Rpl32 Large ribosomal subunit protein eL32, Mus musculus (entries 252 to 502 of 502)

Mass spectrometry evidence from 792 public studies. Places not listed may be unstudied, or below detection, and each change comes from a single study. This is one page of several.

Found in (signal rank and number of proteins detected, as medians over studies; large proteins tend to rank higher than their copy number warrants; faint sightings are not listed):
- hypothalamus  rank 1400 of 6000 (7 studies, 670 to 2500)
- kidney tubules  rank 1400 of 6100 (2 studies, 1200 to 1700)
- bone marrow stromal cells  rank 520 of 800 (1 study)
- orthotopic ovarian tumor  rank 570 of 930 (1 study)
- gonadal adipose tissue  rank 1500 of 6400 (1 study)
- ventral tegmental area  rank 1100 of 3200 (1 study)
- brainstem  rank 1400 of 5000 (2 studies, 790 to 1900)
- cortical cultures (Mus musculus with Human alphaherpesvirus 1)  rank 1200 of 4100 (1 study)
- cerebral cortex  rank 1300 of 4800 (12 studies, middle half 1100 to 1700)
- visceral adipose tissue  rank 1600 of 6300 (2 studies, 960 to 2200)
- pelvis  rank 1600 of 6100 (1 study)
- lung neutrophils  rank 1300 of 4000 (2 studies, 1100 to 1400)
- prefrontal cortex  rank 1500 of 5600 (4 studies, 960 to 2000)
- brain  rank 1500 of 5300 (41 studies, middle half 890 to 2200)
- colon crypt stem cells  rank 840 of 1600 (1 study)
- 8-cell embryo  rank 1300 of 3900 (2 studies, 1200 to 1500)
- hippocampus  rank 1400 of 4300 (38 studies, middle half 1000 to 1800)
- quadriceps muscle  rank 1400 of 4200 (2 studies, 810 to 1900)
- triceps brachii muscle  rank 950 of 2000 (1 study)
- cortical cultures  rank 1400 of 4200 (1 study)
- colon absorptive progenitor cells  rank 870 of 1600 (1 study)
- circle of Willis  rank 1400 of 4000 (1 study)
- morula  rank 1200 of 3300 (3 studies, 860 to 1700)
- subcutaneous adipose tissue  rank 1700 of 6200 (2 studies, 1100 to 2300)
- synovial fluid  rank 980 of 2000 (1 study)
- MH22a cells  rank 1800 of 6300 (1 study)
- calvaria  rank 1500 of 4600 (1 study)
- cerebrospinal fluid  rank 1200 of 2800 (1 study)
- striatum  rank 1700 of 5700 (7 studies, 330 to 3700)
- blood myeloid cells  rank 1700 of 6000 (1 study)
- hippocampal CA pyramidal cell layer  rank 1400 of 3800 (1 study)
- colon enterocytes  rank 900 of 1500 (1 study)
- lacrimal gland  rank 880 of 1500 (1 study)
- cortical neurons (Mus musculus with West Nile virus)  rank 1600 of 4800 (1 study)
- forebrain  rank 1600 of 4700 (2 studies, 1100 to 2200)
- cortex  rank 1400 of 3400 (2 studies)
- subcutaneous white adipose tissue  rank 1900 of 6100 (3 studies, 830 to 1900)
- saliva  rank 1300 of 2700 (1 study)
- femur  rank 1900 of 6200 (1 study)
- type II pneumocytes  rank 970 of 1600 (1 study)
- flexor digitorum brevis muscle  rank 1000 of 1700 (1 study)
- sciatic nerve  rank 2000 of 6400 (5 studies, 760 to 3000)
- nucleus pulposus  rank 1700 of 4300 (1 study)
- cerebral microvessels  rank 1200 of 2300 (1 study)
- kidney cortex  rank 1100 of 1700 (2 studies, 1000 to 1100)
- activated T cells  rank 1200 of 2300 (1 study)
- olfactory bulb  rank 1600 of 3600 (3 studies, 260 to 1900)
- hippocampal graft (Homo sapiens with Mus musculus)  rank 2300 of 7600 (1 study)
- MII oocytes  rank 1900 of 5200 (3 studies, 1300 to 1900)
- gastrocnemius muscle  rank 1600 of 3800 (4 studies, 1500 to 1900)
- dentate gyrus granule cell layer  rank 1700 of 3700 (1 study)
- late 1-cell embryo  rank 2100 of 5200 (2 studies)
- astrocytes  rank 2400 of 6800 (2 studies, 710 to 4100)
- forearm bone  rank 2300 of 6400 (1 study)
- activated CD4+ T cells  rank 2000 of 4600 (2 studies, 1300 to 2700)
- diaphragm  rank 2300 of 6100 (1 study)
- abscess interface (Mus musculus with Staphylococcus aureus)  rank 1400 of 2200 (1 study)
- glomeruli  rank 3200 of 9700 (1 study)
- late 2-cell embryo  rank 2300 of 5200 (2 studies, 2300 to 2400)
- muscle-tendon junction  rank 1900 of 3400 (1 study)
- tendon  rank 1800 of 3000 (2 studies, 1200 to 2400)
- mixed forebrain culture  rank 1900 of 3300 (1 study)
- inhibitory forebrain neurons  rank 2100 of 3800 (1 study)
- dentate gyrus  rank 2300 of 4700 (1 study)
- aortic root  rank 1700 of 2400 (1 study)
- podocytes  rank 2500 of 5500 (2 studies, 560 to 4500)
- peripheral nerve  rank 2000 of 2900 (1 study)
- nucleus accumbens  rank 2800 of 5400 (1 study)
- liver endothelial cells  rank 2800 of 4100 (1 study)

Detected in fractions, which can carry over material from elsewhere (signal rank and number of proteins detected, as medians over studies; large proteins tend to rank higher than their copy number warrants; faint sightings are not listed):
- T-cell blasts, exosomes  rank 31 of 3100 (1 study)
- forebrain, ribosome-enriched fraction  rank 17 of 400 (1 study)
- neocortex, polysomes  rank 48 of 2000 (1 study)
- GT1-7 cells, light organelle pellet  rank 67 of 3500 (1 study)
- tail tendon, soluble fraction  rank 69 of 2600 (1 study)
- GT1-7 cells, mitochondria  rank 81 of 3400 (1 study)
- neocortex, 80S ribosomes  rank 66 of 2200 (1 study)
- mesothelial cells, membranes  rank 110 of 6000 (1 study)
- embryonic stem cells, ribosome-associated proteins  rank 38 of 730 (1 study)
- MC3T3-E1 cells, matrix vesicles  rank 66 of 1600 (1 study)
- brown adipocytes, mitochondria  rank 96 of 3200 (1 study)
- embryonic tissues, ribosomes  rank 46 of 570 (1 study)
- inferior colliculus, synaptosome-enriched P2 fraction  rank 140 of 4700 (1 study)
- T-cell blasts, T-cell immunological synaptosomes  rank 120 of 3300 (1 study)
- tail tendon, high salt/SDS extract  rank 73 of 1100 (1 study)
- mesothelial cells, cytosol  rank 140 of 4200 (1 study)
- testis, 80S ribosomes  rank 82 of 1400 (1 study)
- embryonic stem cells, ribosome pellet  rank 61 of 730 (1 study)
- pluripotent stem cells, chromatin  rank 170 of 5600 (1 study)
- B16-F10 cells, protein aggregates  rank 87 of 1400 (1 study)
- small intestinal epithelial cells, membranes  rank 200 of 6400 (1 study)
- small intestinal epithelial cells, cytosol  rank 200 of 4900 (1 study)
- J774 macrophages, light membranes  rank 160 of 3100 (1 study)
- cortical neuron soma, soma  rank 220 of 5800 (1 study)
- heart, decellularized extracellular matrix  rank 160 of 2600 (1 study)
- RAW264.7 cells, exosomes  rank 92 of 790 (1 study)
- brain, extracellular vesicles  rank 160 of 2300 (2 studies, 150 to 170)
- C2C12 cells, cytoplasm  rank 300 of 6900 (1 study)
- splenic dendritic cells, intracellular compartment  rank 160 of 1500 (1 study)
- embryonic stem cells, nucleus  rank 320 of 5400 (2 studies, 180 to 460)
- bone marrow, cytoplasm  rank 380 of 7300 (1 study)
- brain, nucleus  rank 260 of 3100 (1 study)
- cancer-associated fibroblasts, culture medium  rank 280 of 3400 (1 study)
- frontal cortex, synaptosomes  rank 280 of 3000 (1 study)
- brain, pericentric heterochromatin  rank 310 of 2800 (1 study)
- iKras PDAC cells, RNA-bound proteins (OOPS interface)  rank 270 of 2200 (1 study)
- MH-S cells, extracellular vesicles  rank 400 of 4300 (1 study)
- macrophages, ribosomes  rank 240 of 1400 (1 study)
- stem cells, chromatin  rank 430 of 4300 (1 study)
- cytotoxic T cells, culture medium  rank 210 of 1000 (1 study)
- embryonic stem cells, cytosol  rank 380 of 3300 (1 study)
- embryonic stem cells, acid-extracted histones  rank 230 of 1200 (1 study)
- hepatic stellate cells, cytosol  rank 390 of 3100 (1 study)
- liver, pericentric heterochromatin  rank 320 of 2100 (1 study)
- E0771 LM2 cells, plasma membrane  rank 400 of 3300 (1 study)
- brain microvessels, microvascular fragments  rank 680 of 9100 (1 study)
- Neuro-2a cells, soluble fraction  rank 250 of 1300 (1 study)
- liver, nucleus  rank 380 of 2800 (1 study)
- induced regulatory T cells, cell surface  rank 350 of 2400 (1 study)
- liver, post-nuclear supernatant  rank 450 of 3800 (1 study)
- pancreas, extracellular matrix-enriched fraction  rank 260 of 1200 (1 study)
- cytotoxic T cells, extracellular vesicles  rank 290 of 1500 (1 study)
- leptotene/zygotene spermatocytes, chromatin  rank 310 of 1700 (1 study)
- adipocytes, extracellular vesicles  rank 330 of 1800 (1 study)
- C2C12 cells, nucleus  rank 620 of 5800 (1 study)
- liver, mitochondria  rank 390 of 2200 (3 studies, 140 to 730)
- C2C12 myotubes, culture medium  rank 300 of 1200 (1 study)
- spinal cord, insoluble fraction  rank 530 of 3800 (1 study)
- iKras PDAC cells, OOPS organic phase  rank 440 of 2600 (1 study)
- bone marrow, membranes  rank 800 of 8500 (1 study)
- pachytene/diplotene/diakinesis spermatocytes, chromatin  rank 390 of 2000 (1 study)
- cerebral cortex, cytosol  rank 790 of 8200 (1 study)
- hippocampus, synaptic membranes  rank 480 of 2900 (1 study)
- 4T1 cells, extracellular vesicles  rank 300 of 1100 (1 study)
- cerebellum, synaptic membranes  rank 500 of 3000 (1 study)
- embryonic stem cells, chromatin  rank 540 of 3500 (4 studies, 260 to 980)
- liver, cytoplasm  rank 760 of 6600 (1 study)
- skeletal muscle, insoluble fraction  rank 400 of 1800 (1 study)
- liver, nuclear extract  rank 770 of 6500 (1 study)
- bone marrow-derived dendritic cells, phagosomes  rank 460 of 2300 (1 study)
- prefrontal cortex, synaptic membranes  rank 550 of 3100 (1 study)
- striatum, synaptic membranes  rank 550 of 3000 (1 study)
- embryonic stem cells, mitotic chromosomes  rank 570 of 3100 (1 study)
- hepatic stellate cells, membranes  rank 650 of 3900 (1 study)
- brain endothelial cells, culture medium  rank 470 of 2000 (1 study)
- MC38 cells, culture medium  rank 460 of 1800 (1 study)
- splenic dendritic cells, plasma membrane  rank 410 of 1400 (1 study)
- epiblast stem cells, chromatin  rank 690 of 4000 (1 study)
- embryonic fibroblasts, membranes  rank 690 of 3700 (1 study)
- bone marrow neutrophils, neutrophil extracellular traps  rank 770 of 4600 (1 study)
- hippocampus, cytosol  rank 1000 of 7800 (1 study)
- embryonic stem cells, nuclear extract  rank 750 of 3800 (1 study)
- retina outer nuclear layer, outer nuclear layer  rank 690 of 3200 (1 study)
- dermal microvascular endothelial cells, extracellular vesicles  rank 730 of 3300 (1 study)
- liver, membranes  rank 750 of 3500 (1 study)
- embryonic fibroblasts, chromatin gradient fraction 2  rank 570 of 1900 (1 study)
- cortical neurons, membranes  rank 580 of 1900 (1 study)
- gonadal white adipocytes, culture medium  rank 1100 of 6900 (1 study)
- hippocampus, synaptosomes  rank 1300 of 8100 (1 study)
- retina photoreceptor segments, photoreceptor segments  rank 780 of 3000 (1 study)
- early differentiated embryonic stem cells, chromatin  rank 950 of 4200 (1 study)
- cerebral cortex, synaptosomes  rank 1300 of 8100 (1 study)
- kidney, nuclear extract  rank 1300 of 7200 (1 study)
- heart left ventricle, soluble fraction  rank 1200 of 5500 (1 study)
- lung, extracellular vesicles  rank 1100 of 3600 (1 study)
- lung, nuclear extract  rank 1700 of 7400 (1 study)

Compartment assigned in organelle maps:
- ribosome  kidney, liver

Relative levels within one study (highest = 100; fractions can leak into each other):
- blastocyst 100, morula 27, germinal vesicle oocytes 10
- left ventricle 100, left atrium 55, right ventricle 52, right atrium 44
- liver 100, kidney 61, brain 17
- spleen 100, thymus 83, lung 41, kidney 10
- blastocyst 100, morula 43, 8-cell embryo 34, MII oocytes 25, down to 4-cell embryo 14
- BV-2 cells 100, microglia 44, cultured microglia 34
- liver 100, kidney 51, brain 33
- bone marrow 100, spleen 99, large intestine 47, liver 45, down to skeletal muscle 18
- paw skin 100, dorsal root ganglion 35, dorsal spinal cord 22, sciatic nerve 8
- fractions of neural stem cells: cytosol 100, whole 50, nucleus 16
- fractions of 4T1 cells: small extracellular vesicles 100, 2800 g pellet 79, large extracellular vesicles 50, blebbisomes 7, down to motile vesicles 1

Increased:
- mouse oocytes and preimplantation embryos; 8-cell embryo vs 4-cell embryo: 2.1x (n=3)
- primary B cells from mouse lymph nodes, activated in culture; LPS + IL-4 stimulation vs naive: 2.3x (n=3)
- primary B cells from mouse lymph nodes; activated vs naive: 3.3x (n=3)
- CD19+ B cells sorted from lymph nodes of adult C57BL/6 mice; LPS and IL-4 (24 h) vs naive: 2.6x (n=3)
- B cells purified from lymph nodes of adult C57BL/6 mice; anti-CD40 + IL-4 (40 h) vs naive: 3.6x (n=3)
- B cells purified from lymph nodes of adult C57BL/6 mice; anti-IgM (40 h) vs naive: 4.7x (n=3)
- B cells purified from lymph nodes of adult C57BL/6 mice; anti-IgM + anti-CD40 (40 h) vs naive: 4.3x (n=3)
- B cells purified from lymph nodes of adult C57BL/6 mice; anti-IgM + anti-CD40 + IL-4 (40 h) vs naive: 4.8x (n=3)
- B cells purified from lymph nodes of adult C57BL/6 mice; anti-IgM + IL-4 (40 h) vs naive: 5x (n=3)
- blastocysts from C57BL/6J female x PWK/PhJ male mice, cultured in vitro from 8-cell embryos vs full-grown oocytes of C57BL/6J female mice; blastocyst vs full-grown oocyte: 5.1x (n=2)
- sorted CD45-intermediate B220-intermediate IgM-negative pro- and pre-B cell precursors from bone marrow of mice; leukemia with heterozygous mutant IL7R vs control pro/pre-B cells: 1.9x (n=3)
- sorted CD45-intermediate B220-intermediate IgM-negative pro- and pre-B cell precursors from bone marrow of mice; leukemia with homozygous mutant IL7R vs control pro/pre-B cells: 1.9x (n=3)
- brown adipose tissue of adult male C57BL/6J mice; diet-induced obesity (high-fat diet) vs normal chow control: 1.9x (n=6)
- primary CD4+ T cells from mice transduced with an empty vector; CD3/CD28 activation for 24 h vs non-stimulated, empty vector: 1.6x (n=4)
- primary CD4+ T cells from mice transduced with an empty vector; CD3/CD28 activation for 48 h vs non-stimulated, empty vector: 1.7x (n=4)
- CD8+ T cells from wild-type mice; CD3/CD28 stimulation for 48 h vs not stimulated, Foxk1 knockout: 1.8x (n=4)
- corpus callosum of mice; lysolecithin lesion at 7 dpi vs no injection: quantified only in 7 dpi (n=4)
- mouse embryonic stem cells (E14TG2a) differentiated towards epiblast-like cells; 48 h of epiblast-like cell induction vs untreated: 1.6x (n=4)
- ribosome-associated proteins enriched by RAPIDASH from mouse E14 embryonic stem cells vs ribosome-containing sucrose cushion pellet from mouse E14 embryonic stem cells; RAPIDASH eluate vs sucrose cushion pellet: 1.6x (n=3)
- mouse embryonic stem cell-derived gastruloids; 72 h vs 0 h: 1.5x (n=3)
- medium conditioned for 24 h by gonadal white adipose tissue adipocytes from high-fat-diet-fed mice; medium from Atg7 knockout adipocytes vs medium from wild type adipocytes, both on high-fat diet: 1.6x (n=4)
- heart tissue of mice; heterozygous Chchd10 mutant knock-in vs wild type: 1.6x (n=4)
- immortalized mouse macrophages (wild type); LPS (6 h) vs untreated: 1.7x (n=3)
- immortalized mouse macrophages with CRISPR MARCKS knockout; LPS (6 h) vs untreated, in MARCKS knockout cells: 2.1x (n=3)
- immortalized mouse macrophages with CRISPR MARCKS knockout; LPS (24 h) vs untreated, in MARCKS knockout cells: 2x (n=3)
- intestinal epithelial cells isolated from the colon of mice; wild-type Citrobacter rodentium infection vs uninfected: 1.4x (n=2)
- distant normal liver tissue of mice with hepatocellular carcinoma; HCC recurrence vs no recurrence: 1.7x (n=7)
- lung tissue of mice; bleomycin vs saline, in Vcan heterozygous mice: 1.9x (n=3)
- mouse oocytes and pre-implantation embryos, zona pellucida removed; morula vs 8-cell embryo: quantified only in Morula (n=2)
- naive CD4+ T cells purified from spleens of mice; 24 h activation with anti-CD3/CD28 vs resting, young mice: 1.9x (n=3)
- primary hepatocytes isolated from liver of adult male C57BL/6NTac mice and 2D-cultured vs liver of adult male C57BL/6NTac mice; 24 h 2D culture of primary hepatocytes vs whole liver: 4.2x (n=8)
- right ventricle of mice; Pkp2 conditional knockout vs control: 1.3x (n=5)
- sperm from the cauda epididymis of 8-week-old male mice; Tmem232 knockout vs wild type: 2.2x (n=3)
- tears of adult female mice; corneal abrasion (18 h) vs basal, in Pax6+/+ mice: 1.6x (n=5)
- testis of six-week-old male C57 mice; NHWD870 (4 mg/kg, 3 weeks) vs untreated: 1.3x (n=3)

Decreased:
- primary B cells from mouse lymph nodes; MYCi361 vs untreated, both activated: 1.5x (n=3)
- mouse Ba/F3 cells expressing FLT3-ITD with the insertion in the juxtamembrane domain; quizartinib (24 h) vs untreated: 1.6x (n=4)
- brain of C57BL/6J mice; 4 weeks vs 1 week of age: 1.7x (n=9)
- cultured mouse cells with wild-type ZNG1; Beng50 vs untreated, wild-type cells: 1.5x (n=4)
- chromatin purified by SPACE from 46C mouse embryonic stem cells; 2i + LIF medium vs serum + LIF medium: 1.7x (n=2)
- mouse embryonic stem cell-derived gastruloids; 48 h vs 0 h: 2.7x (n=3)
- neutrophils differentiated from mouse Hoxb8 cells for 4 days vs mouse Hoxb8 cell-derived progenitors, before differentiation; day 4 neutrophils vs day 0 progenitors, control cells: 3x (n=3)
- whole lenses of postnatal day 1 C57BL/6J mice; K6W-Ub transgenic vs wild type, at postnatal day 1: 1.4x (n=3)
- whole lenses of postnatal day 30 C57BL/6J mice vs whole lenses of postnatal day 1 C57BL/6J mice; postnatal day 30 vs postnatal day 1, wild type: 1.5x (n=3)
- cytoplasmic fraction of livers from 3-month-old C57BL/6 mice; hepatocyte-specific Atg7 knockout vs control: 1.6x
- liver of mice; high-fat diet vs normal chow diet: 1.7x (n=8)
- matrix vesicles isolated from extracellular matrix of MC3T3-E1 mouse osteoblast cultures; day 21 vs day 7 of osteogenic differentiation: 3.7x (n=3)
- SILAC heavy-labelled mouse MIN6 insulinoma cells; obese-mouse adipocyte EVs (ultracentrifugation) vs vehicle: 1.5x (n=4)
- tibialis anterior skeletal muscle of adult mice; p300/CBP double knockout (day 5) vs wild type: 1.5x (n=3)

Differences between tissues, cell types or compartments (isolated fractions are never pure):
- extracellular vesicles from mouse 4T1 breast cancer cells; MoVes vs small EVs: 64x lower (n=3)
- extracellular vesicles from mouse 4T1 breast cancer cells; MoVes vs large EVs: 42x lower (n=3)
- Mus musculus brain; MDVs vs parental mitochondria, PINK1 wild-type: 9x higher (n=3)
- Mus musculus; brain capillary fraction vs whole brain lysate: 1.8x higher (n=4)
- Mus musculus; isolated brain endothelial cells vs full brain tissue: 2.2x higher (n=4)
- Mus musculus; kidney vs brain: 3.5x higher (n=2)
- Mus musculus; kidney vs brain: 1.5x higher (n=2)
- Mus musculus nuclear extract; kidney vs liver, ZT4: 1.8x lower (n=3)
- Mus musculus nuclear extract; kidney vs liver, ZT7: 2.9x lower (n=3)
- heart tissue of mice; left atrium vs left ventricle: 1.8x lower (n=3)
- Mus musculus; liver vs kidney: 1.4x higher (n=4)
- Mus musculus; liver vs brain: 5.8x higher (n=2)
- Mus musculus; liver vs brain: 3x higher (n=2)
- Mus musculus; lung vs kidney: 3.7x higher (n=3)
- Mus musculus nuclear extract; lung vs liver, ZT7: 6x lower (n=3)
- Mus musculus nuclear extract; lung vs liver, ZT10: 3.3x lower (n=3)
- mouse neural stem cells; nucleus vs whole cell input: 3x lower (n=4)
- mouse neural stem cells; nucleus vs cytosol: 6.1x lower (n=4)
- Mus musculus; sorted mast cells vs total peritoneal exudate cells: 1.8x lower (n=6)
- Mus musculus; preCFU-E vs preMegE, both wild type: 1.6x higher (n=3)
- Mus musculus T-cell blasts; TIS vs parental cell lysate: 9x higher (n=3)
- Mus musculus T-cell blasts; exosomes vs parental cell lysate: 36x higher (n=3)
- Mus musculus T-cell blasts; TIS vs parental cell lysate: 26x higher (n=3)
- Mus musculus T-cell blasts; exosomes vs parental cell lysate: 5.1x higher (n=3)

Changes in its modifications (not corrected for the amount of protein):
- S94 phosphorylation (P62911): mouse Ba/F3 pro-B cells expressing JAK2 V617F; Ybx1 shRNA knockdown vs non-targeting shRNA: 1.9x higher (n=4)